DNA replication licensing factor MCM7 (MCM7) in Oryza sativa [Q2QNM1]

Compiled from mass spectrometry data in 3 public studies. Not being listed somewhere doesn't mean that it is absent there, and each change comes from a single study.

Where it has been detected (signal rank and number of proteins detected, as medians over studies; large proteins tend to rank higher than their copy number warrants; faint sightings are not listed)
* shoot (Oryza sativa with Rhizoctonia solani); no. 2500 of 4300 (1 study)
* shoot; no. 2700 of 4300 (1 study)
* leaf; no. 4600 of 7700 (2 studies, 4600 to 4700)